Fkbp1a – Peptidyl-prolyl cis-trans isomerase FKBP1A, Mus musculus [P26883] (entries 1 to 249 of 499)

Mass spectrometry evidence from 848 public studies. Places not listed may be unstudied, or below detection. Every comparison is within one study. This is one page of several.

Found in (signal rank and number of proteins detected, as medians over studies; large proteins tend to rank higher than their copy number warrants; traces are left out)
pancreatic cancer organoids	#36 of 5100 (1 study)
pancreatic cancer cells	#96 of 7100 (1 study)
hepatoma cells	#130 of 8600 (1 study)
sciatic nerve	#120 of 6400 (5 studies, 70 to 540)
peritoneal macrophages	#130 of 6800 (1 study)
J774A.1 cells	#130 of 5900 (1 study)
small cell lung cancer cells	#120 of 5700 (1 study)
Hepa 1-6 cells	#130 of 6100 (2 studies, 110 to 150)
gonadal adipose tissue	#150 of 6400 (1 study)
cardiac outflow tract	#150 of 6200 (1 study)
BMA3.1A7 cells	#140 of 5500 (1 study)
calvarial osteoblasts	#140 of 4800 (1 study)
large intestine	#170 of 7300 (1 study)
mini-oocytes	#160 of 6000 (1 study)
neuroblastoma tumor	#200 of 8200 (2 studies, 120 to 280)
cancer-associated fibroblasts	#160 of 5500 (1 study)
round spermatids	#180 of 6100 (2 studies, 130 to 230)
caudate putamen	#91 of 1500 (1 study)
forepaw	#140 of 3500 (1 study)
hypothalamus	#160 of 3900 (9 studies, middle half 99 to 290)
gonadal white adipocytes	#220 of 7600 (1 study)
renal proximal tubule cells	#120 of 2000 (1 study)
immortalized bone marrow-derived macrophages	#180 of 4400 (5 studies, 22 to 330)
stomach	#240 of 7700 (3 studies, 200 to 420)
lung adenocarcinoma cells	#210 of 5500 (1 study)
small intestine	#220 of 6000 (2 studies, 200 to 240)
Pfa1 cells	#180 of 4100 (1 study)
brainstem	#200 of 5000 (2 studies, 190 to 220)
corpus callosum	#210 of 5100 (2 studies, 200 to 220)
cultured microglia	#250 of 7000 (1 study)
rectus femoris muscle	#160 of 2700 (1 study)
spinal cord	#180 of 3400 (4 studies, 110 to 520)
back skin	#190 of 3600 (1 study)
visceral adipose tissue	#260 of 6300 (2 studies, 240 to 280)
subcutaneous white adipose tissue	#250 of 6100 (3 studies, 160 to 940)
prostate	#180 of 3100 (2 studies, 160 to 200)
pluripotent stem cells	#280 of 7000 (1 study)
Neuro-2a cells	#250 of 5200 (4 studies, 94 to 570)
kidney glomerulus	#320 of 8800 (1 study)
IMG microglial cells	#310 of 7700 (2 studies, 270 to 340)
GT1-7 cells	#210 of 3700 (1 study)
oocytes and preimplantation embryos	#180 of 2600 (1 study)
pancreatic islets	#280 of 5700 (6 studies, 180 to 1100)
pancreatic ductal adenocarcinoma xenograft (Homo sapiens with Mus musculus)	#190 of 2800 (1 study)
granulosa cells	#210 of 3200 (1 study)
C2C12 cells	#290 of 6100 (2 studies, 250 to 320)
dentate gyrus granule cell layer	#230 of 3700 (1 study)
colon contents	#21 of 32 (1 study)
hippocampal CA pyramidal cell layer	#230 of 3800 (1 study)
ovary	#310 of 6900 (2 studies, 180 to 450)
ventral mesencephalon	#140 of 1500 (1 study)
medial forebrain bundle	#150 of 1500 (1 study)
gastrocnemius muscle	#200 of 2700 (7 studies, 130 to 330)
hippocampus	#250 of 4100 (47 studies, middle half 130 to 520)
CD8+ T cells	#320 of 6500 (14 studies, middle half 220 to 710)
subcutaneous adipose tissue	#320 of 6200 (2 studies, 270 to 360)
MEF cells	#290 of 5100 (1 study)
pancreatic beta cells	#210 of 2700 (2 studies, 190 to 230)
olfactory bulb	#250 of 3600 (3 studies, 220 to 370)
blood myeloid cells	#320 of 6000 (1 study)
intestine	#370 of 7600 (3 studies, 260 to 950)
glomerular endothelial cells	#270 of 4000 (1 study)
cerebellum	#250 of 3500 (12 studies, middle half 160 to 550)
brain interstitial fluid	#98 of 510 (1 study)
thymus	#390 of 7800 (3 studies, 300 to 400)
AML12 cells	#280 of 4100 (3 studies, 170 to 530)
aorta	#280 of 3600 (5 studies, 76 to 340)
frontal cortex	#300 of 4200 (3 studies, 110 to 380)
E0771 cells	#360 of 6000 (1 study)
mast cells	#380 of 6600 (1 study)
abscess interface (Mus musculus with Staphylococcus aureus)	#230 of 2200 (1 study)
CGR8 cells	#380 of 6000 (1 study)
striatum	#340 of 4600 (10 studies, middle half 250 to 500)
soleus muscle	#330 of 4200 (7 studies, 190 to 920)
splenic CD4+ T cells	#210 of 1700 (1 study)
cortex	#260 of 2500 (5 studies, 57 to 320)
adipose tissue	#410 of 6500 (1 study)
quadriceps muscle	#290 of 3100 (3 studies, 240 to 860)
Paneth cells (Mus musculus with Salmonella enterica)	#350 of 4600 (1 study)
cerebral cortex	#360 of 4500 (15 studies, middle half 200 to 690)
primary neurons	#380 of 5000 (2 studies, 270 to 490)
Paneth cells	#360 of 4600 (1 study)
skeletal muscle	#310 of 3200 (16 studies, middle half 180 to 910)
γδT17 cells	#420 of 6100 (1 study)
Hoxb8 progenitor cells	#370 of 4800 (1 study)
marginal zone B cells	#390 of 4900 (1 study)
splenic marginal zone B cells	#390 of 4900 (1 study)
macrophages	#420 of 5500 (2 studies, 270 to 570)
BV-2 cells	#440 of 6000 (5 studies, 65 to 3500)
pericytes	#410 of 5000 (1 study)
muscle stem cells	#440 of 5900 (2 studies, 270 to 620)
C2C12 myotubes	#360 of 3700 (4 studies, 49 to 870)
embryonic fibroblasts	#410 of 4800 (24 studies, middle half 210 to 820)
splenic red pulp macrophages	#490 of 6400 (1 study)
brain	#410 of 4400 (43 studies, middle half 210 to 790)
motor cortex	#280 of 2100 (1 study)
jejunum	#460 of 5400 (3 studies, 280 to 1400)
paw skin	#520 of 6900 (2 studies, 490 to 550)
nucleus accumbens	#260 of 1700 (4 studies, 69 to 340)
thoracic aorta	#420 of 4400 (2 studies, 330 to 510)
activated T cells	#310 of 2300 (1 study)
3T3-L1 adipocytes	#350 of 3000 (1 study)
Hoxb8-derived macrophages	#460 of 5100 (2 studies, 410 to 520)
full-grown oocytes	#370 of 3200 (2 studies, 190 to 540)
cortico-hippocampal neurons	#400 of 3800 (1 study)
naive CD8+ T cells	#450 of 4700 (2 studies, 320 to 580)
cytotoxic T cells	#540 of 6600 (5 studies, 540 to 660)
morula	#380 of 3300 (3 studies, 270 to 630)
spermatocytes	#560 of 7000 (1 study)
tibialis anterior muscle	#300 of 1900 (4 studies, 240 to 340)
iKras PDAC cells	#500 of 5100 (1 study)
skin	#360 of 2600 (4 studies, 260 to 1400)
hematopoietic progenitor cells	#570 of 6600 (1 study)
kidney cortex	#300 of 1800 (1 study)
oocytes	#380 of 2800 (6 studies, 230 to 2100)
left atrium	#530 of 5500 (1 study)
superior mesenteric artery	#360 of 2400 (1 study)
CD4+ T cells	#570 of 6100 (9 studies, middle half 170 to 610)
lung	#540 of 5400 (20 studies, middle half 180 to 1100)
cortical GFP-negative cells	#460 of 3900 (2 studies, 340 to 580)
pancreas	#620 of 7000 (3 studies, 490 to 700)
right atrium	#550 of 5500 (1 study)
embryo	#550 of 5400 (2 studies, 340 to 770)
RAW264.7 cells	#470 of 3800 (6 studies, 44 to 860)
TtT/GF cells	#340 of 2000 (1 study)
dorsal root ganglion	#680 of 7900 (3 studies, 140 to 2700)
natural killer cells	#520 of 4600 (2 studies, 160 to 870)
cortical cultures	#400 of 2700 (2 studies, 140 to 660)
neocortex	#570 of 5100 (1 study)
posterior presomitic mesoderm	#690 of 7400 (1 study)
spermatogonia	#640 of 5900 (2 studies, 360 to 910)
MII oocytes	#600 of 5200 (3 studies, 180 to 1900)
T cells	#590 of 5100 (4 studies, 280 to 2200)
testis	#620 of 5500 (8 studies, middle half 370 to 910)
intestinal epithelial cells	#710 of 7300 (1 study)
suprachiasmatic nucleus	#330 of 1500 (1 study)
primary myoblasts	#600 of 5000 (2 studies, 310 to 900)
kidney abscess (Mus musculus with Staphylococcus aureus)	#390 of 2100 (1 study)
hippocampal neurons	#730 of 7300 (2 studies, 250 to 1200)
peripheral nerve	#470 of 2900 (1 study)
brown adipose tissue	#540 of 4000 (10 studies, middle half 460 to 810)
bone marrow-derived dendritic cells	#460 of 2900 (2 studies, 210 to 720)
head	#660 of 5800 (1 study)
cerebrospinal fluid	#410 of 2200 (3 studies, 330 to 1100)
NCU10K cells	#520 of 3600 (1 study)
epididymal white adipose tissue	#610 of 4800 (5 studies, 210 to 1900)
blood progenitor cells	#810 of 8300 (1 study)
cortical neurons	#620 of 4900 (9 studies, middle half 280 to 1100)
intestinal juice	#170 of 360 (1 study)
intestinal crypts	#570 of 4100 (1 study)
heart	#520 of 3400 (36 studies, middle half 300 to 880)
anterior presomitic mesoderm	#790 of 7500 (1 study)
circle of Willis	#580 of 4000 (1 study)
RIL-175 cells	#400 of 1900 (1 study)
mixed forebrain culture	#530 of 3300 (1 study)
glomerulus	#610 of 4200 (5 studies, 170 to 1100)
mammary tumor cells	#490 of 2800 (2 studies, 400 to 580)
NIH-3T3 cells	#640 of 4600 (8 studies, middle half 510 to 1200)
bEnd.3 cells	#700 of 5300 (2 studies, 150 to 1200)
cecum	#620 of 4200 (1 study)
lung tumor-derived cells	#410 of 1800 (1 study)
bone marrow inflammatory monocytes	#790 of 6700 (1 study)
bone marrow-derived macrophages	#640 of 4300 (12 studies, middle half 320 to 1200)
immortalized macrophages	#570 of 3400 (2 studies, 460 to 680)
kidney tubules	#760 of 6100 (2 studies)
colon (Mus musculus with Citrobacter rodentium)	#680 of 4700 (1 study)
aortic root	#490 of 2400 (1 study)
MPC3 cells	#510 of 2500 (1 study)
bone marrow-derived macrophages (Mus musculus with Mycobacterium avium)	#470 of 2100 (1 study)
neural stem cells	#640 of 4000 (3 studies, 320 to 1800)
blastocyst	#680 of 4300 (4 studies, 340 to 1400)
microglia	#780 of 5600 (10 studies, middle half 460 to 1500)
heart infarct border zone	#560 of 2900 (1 study)
tenocytes	#830 of 6200 (1 study)
spleen	#840 of 6300 (12 studies, middle half 520 to 1700)
Ba/F3 cells	#740 of 4900 (3 studies, 500 to 870)
bone marrow stromal cells	#300 of 800 (1 study)
fetal liver HSPCs	#650 of 3800 (1 study)
retina	#660 of 3800 (12 studies, middle half 360 to 860)
colon	#630 of 3400 (11 studies, middle half 500 to 780)
embryonic stem cells	#770 of 4900 (26 studies, middle half 420 to 1100)
somites	#950 of 7500 (1 study)
brain endothelial cells	#720 of 4300 (5 studies, 580 to 830)
liver sinusoidal endothelial cells	#890 of 6500 (1 study)
cortical cultures (Mus musculus with Human alphaherpesvirus 1)	#710 of 4100 (1 study)
small mesenteric artery	#370 of 1100 (1 study)
peritoneal exudate cells	#770 of 4700 (1 study)
neural progenitor cells	#770 of 4600 (2 studies, 560 to 980)
C2C12 myoblasts	#470 of 1700 (1 study)
late 2-cell embryo	#830 of 5200 (2 studies, 170 to 1500)
AML cells	#880 of 5600 (1 study)
left ventricle	#800 of 4700 (6 studies, 280 to 2700)
cochlea	#420 of 1300 (1 study)
liver endothelial cells	#750 of 4100 (1 study)
pre-B cells	#640 of 3000 (2 studies, 150 to 1100)
8-cell embryo	#510 of 1900 (4 studies, 210 to 740)
middle cerebral artery	#390 of 1100 (1 study)
osteoclasts	#700 of 3400 (1 study)
bone marrow pro/pre-B cells	#780 of 4200 (1 study)
LSK hematopoietic stem and progenitor cells	#470 of 1500 (1 study)
heart left ventricle	#570 of 2200 (7 studies, 200 to 2800)
MutuDC cells	#990 of 6400 (1 study)
lung tumor	#880 of 5000 (2 studies, 780 to 970)
right ventricle	#860 of 4800 (4 studies, 320 to 2700)
bone marrow monocytes	#800 of 4100 (1 study)
4-cell embryo	#520 of 1700 (4 studies, 200 to 700)
aortic arch	#560 of 1900 (2 studies, 370 to 750)
Purkinje cells	#660 of 2600 (1 study)
late 1-cell embryo	#920 of 5200 (2 studies, 220 to 1600)
mesangial cells	#770 of 3500 (1 study)
tendon	#620 of 2300 (1 study)
podocytes	#960 of 5500 (2 studies, 910 to 1000)
induced regulatory T cells	#800 of 3800 (1 study)
kidney medullary cells	#850 of 4200 (1 study)
Hoxb8-derived neutrophils	#820 of 3900 (1 study)
triceps brachii muscle	#600 of 2000 (1 study)
diaphragm	#1100 of 6100 (1 study)
trachea	#490 of 1300 (1 study)
small intestine epithelium	#900 of 4200 (2 studies, 700 to 1100)
leukemia stem cells	#1100 of 6100 (2 studies, 860 to 1300)
kidney	#990 of 5100 (23 studies, middle half 600 to 1200)
skeletal muscle fibers	#560 of 1700 (2 studies, 540 to 580)
2-cell embryo	#600 of 1800 (2 studies, 520 to 680)
spleen T cells	#850 of 3300 (1 study)
germinal vesicle oocytes	#900 of 3800 (2 studies, 810 to 990)
1-cell embryo	#660 of 2000 (2 studies, 490 to 830)
bone marrow-derived dendritic cells (Mus musculus with Murine coronavirus)	#760 of 2600 (1 study)
naive CD4+ T cells	#880 of 3500 (4 studies, 610 to 1300)
gastruloids	#1100 of 5000 (1 study)
retinal progenitor cells	#1100 of 4700 (1 study)
LM3 cells	#1200 of 5800 (1 study)
Th2 cells	#1300 of 7200 (2 studies, 930 to 1700)
embryonic cerebral cortex	#1200 of 6200 (2 studies, 190 to 2200)
bronchoalveolar lavage fluid	#670 of 1900 (2 studies, 650 to 700)
liver	#1100 of 4800 (79 studies, middle half 730 to 1800)
colonic mucus	#620 of 1500 (1 study)
bone marrow	#1300 of 6200 (3 studies, 1100 to 1800)
nucleus pulposus	#1100 of 4300 (1 study)
lineage-negative bone marrow cells	#1000 of 4000 (1 study)
blood plasma	#550 of 1100 (2 studies, 530 to 580)
sperm	#1100 of 4200 (3 studies, 420 to 1300)
prefrontal cortex	#1300 of 6200 (3 studies, 1000 to 1500)
gonadal white adipose tissue	#550 of 1000 (1 study)
hematopoietic stem cells	#660 of 1500 (3 studies, 410 to 680)
skin fibroblasts	#1300 of 5400 (1 study)
ileum	#1100 of 3800 (2 studies, 360 to 1800)
colon tuft cells	#490 of 830 (1 study)
ventral tegmental area	#990 of 3200 (1 study)
spleen B cells	#1300 of 5900 (2 studies, 1100 to 1600)